== MGDG 18:3_18:3 ==

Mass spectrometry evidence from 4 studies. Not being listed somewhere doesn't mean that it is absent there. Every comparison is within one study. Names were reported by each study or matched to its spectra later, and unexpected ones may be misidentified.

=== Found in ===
- aerial parts (Arabidopsis thaliana); 1 study
- shoot (Arabidopsis thaliana); 1 study
- leaf (Lactuca sativa); 1 study
- feces (Mus musculus); 1 study
- leaf (Ocimum basilicum); 1 study
- aerial parts (Oryza sativa); 1 study
- aerial parts (Solanum melongena); 1 study

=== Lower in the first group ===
- human feces | colorectal cancer vs healthy controls | 1.9× (n=30)
- upper-ground parts of 17-day-old Arabidopsis thaliana Col-0 plants grown on agar plates | heat stress (38 °C, 1 day) vs control (22 °C) | 1.7× (n=3)